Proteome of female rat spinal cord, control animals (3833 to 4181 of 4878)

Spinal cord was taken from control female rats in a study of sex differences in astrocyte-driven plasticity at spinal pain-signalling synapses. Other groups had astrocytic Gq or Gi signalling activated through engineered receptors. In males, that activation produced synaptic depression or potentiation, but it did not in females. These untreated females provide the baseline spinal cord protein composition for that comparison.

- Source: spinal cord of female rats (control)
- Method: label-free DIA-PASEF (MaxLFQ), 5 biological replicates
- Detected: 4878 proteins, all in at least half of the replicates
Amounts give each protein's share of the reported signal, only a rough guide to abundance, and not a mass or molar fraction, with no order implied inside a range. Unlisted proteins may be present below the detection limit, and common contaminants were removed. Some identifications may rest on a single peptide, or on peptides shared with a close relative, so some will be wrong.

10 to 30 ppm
Alpha- and gamma-adaptin-binding protein p34 (Aagab); ATP-binding cassette sub-family C member 8 (Abcc8); Angiotensin-converting enzyme (Ace); Pituitary adenylate cyclase-activating polypeptide (Adcyap1); A-kinase anchor protein 8 (Akap8); Anthrax toxin receptor 1 (Antxr1); ADP-ribosylation factor-related protein 1 (Arfrp1); Rho GTPase-activating protein 20 (Arhgap20); Acid-sensing ion channel 2 (Asic2); Barrier-to-autointegration factor (Banf1); BH3-interacting domain death agonist (Bid); Carbonic anhydrase-related protein (Ca8); CDK2-associated and cullin domain-containing protein 1 (Cacul1); Caspase-1 (Casp1); Caspase-6 (Casp6); Caveolae-associated protein 3 (Cavin3); Cdc42 effector protein 2 (Cdc42ep2); Cadherin-20 (Cdh20); Centrosomal protein 43 (Cep43); Histone lysine acetyltransferase CREBBP (Crebbp); Crooked neck-like protein 1 (Crnkl1); Di-N-acetylchitobiase (Ctbs).
Dipeptidyl peptidase 1 (Ctsc); NADH-cytochrome b5 reductase 2 (Cyb5r2); Dopamine beta-hydroxylase (Dbh); DCN1-like protein 5 (Dcun1d5); Receptor tyrosine-protein kinase erbB-2 (Erbb2/Erbb4); Polypeptide N-acetylgalactosaminyltransferase 13 (Galnt13); Growth arrest-specific protein 6 (Gas6); GPN-loop GTPase 3 (Gpn3); Transcription initiation factor IIA subunit 2 (Gtf2a2); Transcription initiation factor IIB (Gtf2b); Potassium/sodium hyperpolarization-activated cyclic nucleotide-gated channel 3 (Hcn3); Histone deacetylase 8 (Hdac8); Human immunodeficiency virus type I enhancer-binding protein 2 homolog (Hivep2); Haptoglobin (Hp); Inhibitor of nuclear factor kappa-B kinase subunit beta (Ikbkb); Type II inositol 3,4-bisphosphate 4-phosphatase (Inpp4b); Protein JTB (Jtb); Potassium voltage-gated channel subfamily A member 4 (Kcna4); Small conductance calcium-activated potassium channel protein 3 (Kcnn3); Potassium channel subfamily T member 2 (Kcnt2); Kelch domain-containing protein 2 (Klhdc2); Leiomodin-1 (Lmod1).
Leucine-rich repeat-containing protein 73 (Lrrc73); Mini-chromosome maintenance complex-binding protein (Mcmbp); Midkine (Mdk); M-phase phosphoprotein 8 (Mphosph8); N-acetyltransferase 8B (Nat8b/Nat8f1); Sialidase-3 (Neu3); Nuclear transcription factor Y subunit gamma (Nfyc); Nucleolar protein 16 (Nop16); Nitric oxide synthase 3 (Nos3); NPC1-like intracellular cholesterol transporter 1 (Npc1l1); Neuropeptide Y receptor type 1 (Npy1r); Neuropilin-2 (Nrp2); Palmdelphin (Palmd); Proprotein convertase subtilisin/kexin type 6 (Pcsk6); 6-phosphofructo-2-kinase/fructose-2,6-bisphosphatase 4 (Pfkfb4); Phospholipase A and acyltransferase 3 (Plaat3); Phospholipase D2 (Pld2); Plasminogen (Plg); Inactive phospholipid phosphatase 7 (Plpp7); DNA-directed RNA polymerase II subunit RPB7 (Polr2g); Protein arginine N-methyltransferase 7 (Prmt7); Rab-3A-interacting protein (Rab3ip).
RCC1 and BTB domain-containing protein 2 (Rcbtb2); Chaperone Ric-8B (Ric8b); Protein S100-A11 (S100a11); Protein strawberry notch homolog 1 (Sbno1); Neuroserpin (Serpini1); Vesicle transport protein SFT2B (Sft2d2); SHC-transforming protein 1 (Shc1/Shc3); SID1 transmembrane family member 2 (Sidt2); Excitatory amino acid transporter 3 (Slc1a1); Solute carrier family 38 member 10 (Slc38a10); Slit homolog 3 protein (Slit3); Spindlin-1 (Spin1); Synaptotagmin-9 (Syt9); Substance-P receptor (Tacr1); Transcription initiation factor TFIID subunit 6 (Taf6); TLC domain-containing protein 1 (Tlcd1); TLE family member 5 (Tle5); Transmembrane protein 176B (Tmem176b); Transmembrane protein 177 (Tmem177); TOM1-like protein 1 (Tom1l1); Protein unc-119 homolog A (Unc119); U3 small nucleolar RNA-associated protein 25 homolog (Utp25).
Vesicle-associated membrane protein 5 (Vamp5); Proto-oncogene vav (Vav1); WW domain-binding protein 4 (Wbp4).

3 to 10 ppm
Alpha-1B-glycoprotein (A1bg); Phosphatidylcholine translocator ABCB4 (Abcb4); 1-acylglycerol-3-phosphate O-acyltransferase ABHD5 (Abhd5); Acyl-CoA-binding domain-containing protein 4 (Acbd4/Acbd5); Activin receptor type-1B (Acvr1b); A disintegrin and metalloproteinase with thrombospondin motifs 4 (Adamts4); Adhesion G-protein coupled receptor G2 (Adgrg2); Alpha-1A adrenergic receptor (Adra1a); Adipocyte enhancer-binding protein 1 (Aebp1).
Alkylglycerol monooxygenase (Agmo); Aldehyde dehydrogenase family 3 member B1 (Aldh3b1); Dolichyl pyrophosphate Man9GlcNAc2 alpha-1,3-glucosyltransferase (Alg6); Polyunsaturated fatty acid lipoxygenase ALOX15 (Alox15); Ankyrin repeat and LEM domain-containing protein 2 (Ankle2); Aldehyde oxidase 3 (Aox3/Aox4/Xdh); Apolipoprotein B-100 (Apob); Rho GTPase-activating protein 29 (Arhgap29); Rho guanine nucleotide exchange factor 28 (Arhgef28).
Rho guanine nucleotide exchange factor 37 (Arhgef37); AT-rich interactive domain-containing protein 4B (Arid4b); ARL14 effector protein (Arl14ep); Acid-sensing ion channel 4 (Asic4); Beclin 1-associated autophagy-related key regulator (Atg14); 5-azacytidine-induced protein 2 (Azi2); UDP-GalNAc:beta-1,3-N-acetylgalactosaminyltransferase 1 (B3galnt1); B9 domain-containing protein 1 (B9d1); B9 domain-containing protein 2 (B9d2).
BAR/IMD domain-containing adapter protein 2-like 1 (Baiap2l1); BET1 homolog (Bet1); Ribosome biogenesis protein BOP1 (Bop1); BLOC-1-related complex subunit 6 (Borcs6); BMP/retinoic acid-inducible neural-specific protein 2 (Brinp2); Complement C1q tumor necrosis factor-related protein 5 (C1qtnf5); Voltage-dependent T-type calcium channel subunit alpha-1I (Cacna1i); Voltage-dependent calcium channel gamma-7 subunit (Cacng7); Calcium homeostasis modulator protein 5 (Calhm5).
Calmodulin-lysine N-methyltransferase (Camkmt); Calpain-6 (Capn6); Calpain-8 (Capn8); Extracellular calcium-sensing receptor (Casr); Caveolin-2 (Cav2); Cyclin-D1-binding protein 1 (Ccndbp1); Antigen-presenting glycoprotein CD1d (Cd1d); Translation initiation factor eIF2 assembly protein (Cdc123); Cadherin-4 (Cdh4).
Cyclin-dependent kinase 10 (Cdk10); Putative glutathione-specific gamma-glutamylcyclotransferase 2 (Chac2); Calcium and integrin-binding protein 1 (Cib1); Creatine kinase M-type (Ckm); CAP-Gly domain-containing linker protein 4 (Clip4); Dual specificity protein kinase CLK3 (Clk3); CXADR-like membrane protein (Clmp); Cytochrome c oxidase subunit 4 isoform 2, mitochondrial (Cox4i2); Cleavage and polyadenylation specificity factor subunit 4 (Cpsf4).
Corticotropin-releasing factor receptor 1 (Crhr1/Crhr2); Cryptochrome-2 (Cry2); Macrophage colony-stimulating factor 1 receptor (Csf1r); Transmembrane reductase CYB561D2 (Cyb561d2); Disabled homolog 2 (Dab2); Probable ATP-dependent RNA helicase DDX52 (Ddx52); Rho GTPase-activating protein 7 (Dlc1); Distal membrane-arm assembly complex protein 2 (Dmac2); Dynein axonemal light chain 1 (Dnal1).
Deoxyribonuclease-1-like 1 (Dnase1l1); Dynamin-binding protein (Dnmbp); Decapping and exoribonuclease protein (Dxo); Cytoplasmic dynein 2 light intermediate chain 1 (Dync2li1); Eukaryotic translation initiation factor 2D (Eif2d); Elongator complex protein 6 (Elp6); GTPase Era, mitochondrial (Eral1); Receptor tyrosine-protein kinase erbB-3 (Erbb3); General transcription and DNA repair factor IIH helicase/translocase subunit XPB (Ercc3).
3'-5' exoribonuclease 1 (Eri1); ESF1 homolog (Esf1); 40-kDa huntingtin-associated protein (F8a1); Fatty acid desaturase 3 (Fads3); Protein FAM110B (Fam110b); Tumor necrosis factor receptor superfamily member 6 (Fas); Failed axon connections homolog (Faxc); F-box/LRR-repeat protein 15 (Fbxl15); F-box only protein 11 (Fbxo11).
F-box only protein 31 (Fbxo31); F-box/WD repeat-containing protein 5 (Fbxw5); Folliculin (Flcn); Leucine-rich repeat transmembrane protein FLRT2 (Flrt2); Fibroblast growth factor receptor substrate 3 (Frs3); pre-rRNA 2'-O-ribose RNA methyltransferase FTSJ3 (Ftsj3); Plasma alpha-L-fucosidase (Fuca2); FYN-binding protein 1 (Fyb1); N-acetylgalactosaminyltransferase 7 (Galnt7).
Glutamyl-tRNA(Gln) amidotransferase subunit C, mitochondrial (Gatc); Glutathione hydrolase 1 proenzyme (Ggt1); Glutathione hydrolase 5 proenzyme (Ggt5); G protein-coupled receptor kinase 4 (Grk4/Grk5/Grk6); Growth hormone-regulated TBC protein 1 (Grtp1); Glutamate-rich WD repeat-containing protein 1 (Grwd1); Glutathione S-transferase Mu 4 (Gstm4); 5-taurinomethyluridine-[tRNA] synthase subunit GTPB3, mitochondrial (Gtpbp3); Histidine-rich glycoprotein (Hrg).
Heat shock factor-binding protein 1 (Hsbp1); 5-hydroxytryptamine receptor 1B (Htr1b); Serine protease HTRA1 (Htra1); Interferon-induced transmembrane protein 3 (ifitm3); Intraflagellar transport protein 70B (Ift70b); NF-kappa-B essential modulator (Ikbkg); Pre-mRNA-splicing factor ISY1 homolog (Isy1); Jupiter microtubule associated homolog 2 (Jpt2); KAT8 regulatory NSL complex subunit 3 (Kansl3).
Voltage-gated delayed rectifier potassium channel KCNH1 (Kcnh1/Kcnh5); Voltage-gated inwardly rectifying potassium channel KCNH2 (Kcnh2); Voltage-gated inwardly rectifying potassium channel KCNH7 (Kcnh7); Calsenilin (Kcnip3); Small conductance calcium-activated potassium channel protein 1 (Kcnn1/Kcnn2/Kcnn3); BTB/POZ domain-containing protein KCTD5 (Kctd5); Lysine-specific demethylase 3A (Kdm3a); Kin of IRRE-like protein 1 (Kirrel1); Kelch domain-containing protein 10 (Klhdc10).
Kininogen-1 (Kng1); Ragulator complex protein LAMTOR3 (Lamtor3); Lysosomal-associated transmembrane protein 4A (Laptm4a); Galectin-8 (Lgals8); LIM domain kinase 2 (Limk2); Leucine-rich repeat and fibronectin type-III domain-containing protein 3 (Lrfn3); Leucine-rich repeat and fibronectin type-III domain-containing protein 4 (Lrfn4); Leucine-rich repeat transmembrane neuronal protein 1 (Lrrtm1); Leucine-rich repeat transmembrane neuronal protein 4 (Lrrtm4).
Lumican (Lum); LYR motif-containing protein 1 (Lyrm1); Lysozyme C-1 (Lyz1); Leucine zipper putative tumor suppressor 3 (Lzts3); Metallo-beta-lactamase domain-containing protein 1 (Mblac1); Multiple C2 and transmembrane domain-containing protein 1 (Mctp1); Mediator of RNA polymerase II transcription subunit 24 (Med24); Myocyte-specific enhancer factor 2A (Mef2a/Mef2c/Mef2d); Myocyte-specific enhancer factor 2D (Mef2d).
MICAL-like protein 2 (Micall2); Major intrinsically disordered Notch2-binding receptor 1 (Minar1); Muskelin (Mkln1); Mortality factor 4-like protein 2 (Morf4l2); MORN repeat-containing protein 4 (Morn4); C-type mannose receptor 2 (Mrc2); Methionyl-tRNA formyltransferase, mitochondrial (Mtfmt); Myotubularin (Mtm1); Phosphatidylinositol-3,5-bisphosphate 3-phosphatase MTMR3 (Mtmr3).
Microtubule-associated tumor suppressor 1 homolog (Mtus1); Interferon-induced GTP-binding protein Mx1 (Mx1/Mx2/Mx3); Myeloid differentiation primary response protein MyD88 (Myd88); SOSS complex subunit B1 (Nabp2); Sodium leak channel NALCN (Nalcn); N-acetyltransferase family 8 member 2 (Nat8f2); Protein kinase C-binding protein NELL2 (Nell2); NFATC2-interacting protein (Nfatc2ip); RNA-binding protein NOB1 (Nob1).
Nostrin (Nostrin); NMDA receptor synaptonuclear signaling and neuronal migration factor (Nsmf); N-terminal Xaa-Pro-Lys N-methyltransferase 1 (Ntmt1); 2-oxoglutarate and iron-dependent oxygenase domain-containing protein 3 (Ogfod3); P2X purinoceptor 3 (P2rx3); P2Y purinoceptor 1 (P2ry1); PAN2-PAN3 deadenylation complex catalytic subunit Pan2 (Pan2); Partitioning defective 6 homolog alpha (Pard6a); Poly(ADP-ribose) glycohydrolase (Parg).
Programmed cell death protein 2 (Pdcd2); cGMP-inhibited 3',5'-cyclic phosphodiesterase 3A (Pde3a); PDZ and LIM domain protein 7 (Pdlim7); [Pyruvate dehydrogenase [acetyl-transferring]]-phosphatase 2, mitochondrial (Pdp2); 6-phosphofructo-2-kinase/fructose-2,6-bisphosphatase 3 (Pfkfb3); Pyroglutamyl-peptidase 1 (Pgpep1); E3 SUMO-protein ligase PIAS2 (Pias2); Cytosolic phospholipase A2 (Pla2g4a); Procollagen-lysine,2-oxoglutarate 5-dioxygenase 1 (Plod1).
Polyisoprenoid diphosphate/phosphate phosphohydrolase PLPP6 (Plpp6); DNA polymerase delta catalytic subunit (Pold1); DNA-directed RNA polymerase I subunit RPA2 (Polr1b); DNA-directed RNA polymerase II subunit GRINL1A (Polr2m); Protein O-linked-mannose beta-1,2-N-acetylglucosaminyltransferase 1 (Pomgnt1); Protein O-mannose kinase (Pomk); Protein O-mannosyl-transferase 1 (Pomt1); Protein phosphatase 1J (Ppm1j); Serine/threonine-protein phosphatase 1 regulatory subunit 10 (Ppp1r10).
Protein phosphatase 1 regulatory subunit 3E (Ppp1r3e); PR domain zinc finger protein 2 (Prdm2); Prolargin (Prelp); Protein kinase C zeta type (Prkcz); Prostate tumor-overexpressed gene 1 protein homolog (Ptov1); Receptor-type tyrosine-protein phosphatase R (Ptprr); Pseudouridylate synthase 1 homolog (Pus1); Ras-related protein Rab-43 (Rab43); Prenylated Rab acceptor protein 1 (Rabac1).
Rab9 effector protein with kelch motifs (Rabepk); Ras association domain-containing protein 5 (Rassf5); Ribonucleoprotein PTB-binding 1 (Raver1); RNA-binding protein 42 (Rbm42); Receptor expression-enhancing protein 6 (Reep6); Replication factor C subunit 2 (Rfc2); Regulator of G-protein signaling 12 (Rgs12); E3 ubiquitin-protein ligase RING1 (Ring1); Regulator of microtubule dynamics protein 2 (Rmdn2).
E3 ubiquitin-protein ligase RNF146 (Rnf146); E3 ubiquitin-protein ligase RING2 (Rnf2); RNA polymerase II subunit B1 CTD phosphatase Rpap2 (Rpap2); Ribonucleoside-diphosphate reductase subunit M2 (Rrm2); Serine/Arginine-related protein 53 (Rsrc1); Reticulon-2 (Rtn2); Splicing factor, arginine/serine-rich 19 (Scaf1); Scavenger receptor class B member 1 (Scarb1); Selenoprotein K (Selenok).
Sentrin-specific protease 8 (Senp8); SH3KBP1-binding protein 1 (Shkbp1); Solute carrier family 15 member 4 (Slc15a4); Sialin (Slc17a5); Synaptic vesicular amine transporter (Slc18a2); Excitatory amino acid transporter 4 (Slc1a6); High affinity copper uptake protein 1 (Slc31a1); Proton-associated sugar transporter A (Slc45a1); Solute carrier family 49 member 4 (Slc49a4).
Sodium-dependent multivitamin transporter (Slc5a6); Solute carrier family 66 member 2 (Slc66a2); Sodium-dependent neutral amino acid transporter B(0)AT2 (Slc6a15); Sodium- and chloride-dependent transporter XTRP3 (Slc6a20); Large neutral amino acids transporter small subunit 2 (Slc7a8); Slit homolog 1 protein (Slit1); Sterol O-acyltransferase 1 (Soat1); Striated muscle-specific serine/threonine-protein kinase (Speg); Serum response factor-binding protein 1 (Srfbp1).
Suppressor of tumorigenicity 7 protein (St7); Serine/threonine-protein kinase 16 (Stk16); CST complex subunit STN1 (Stn1); Syntaxin-binding protein 2 (Stxbp2); SUN domain-containing ossification factor (Suco); Synaptotagmin-4 (Syt4); Transcription elongation factor, mitochondrial (Tefm); TGF-beta receptor type-2 (Tgfbr2); Transducin-like enhancer protein 4 (Tle4).
Transmembrane emp24 domain-containing protein 3 (Tmed3); Transmembrane protein 168 (Tmem168); Endosomal/lysosomal proton channel TMEM175 (Tmem175); Trimeric intracellular cation channel type B (Tmem38b); EKC/KEOPS complex subunit Tprkb (Tprkb); TRAF-type zinc finger domain-containing protein 1 (Trafd1); TLR4 interactor with leucine rich repeats (Tril); E3 ubiquitin-protein ligase TRIM13 (Trim13); tRNA (guanine(27)-N(2))-dimethyltransferase (Trmt1l).
TSC22 domain family protein 3 (Tsc22d3); Tetratricopeptide repeat protein 9C (Ttc9c); TELO2-interacting protein 2 (Tti2); Uridine-cytidine kinase 2 (Uck2); UDP-glucuronic acid decarboxylase 1 (Uxs1); von Hippel-Lindau disease tumor suppressor (Vhl); von Willebrand factor (Vwf); WD repeat-containing protein 35 (Wdr35); WD repeat-containing protein 55 (Wdr55).
Transcriptional coactivator YAP1 (Yap1); Palmitoyltransferase ZDHHC2 (Zdhhc2); Zinc finger TRAF-type-containing protein 1 (Zftraf1); Zinc fingers and homeoboxes protein 3 (Zhx3); Zinc finger protein with KRAB and SCAN domains 1 (Zkscan1); Cytoplasmic 60S subunit biogenesis factor ZNF622 (Znf622).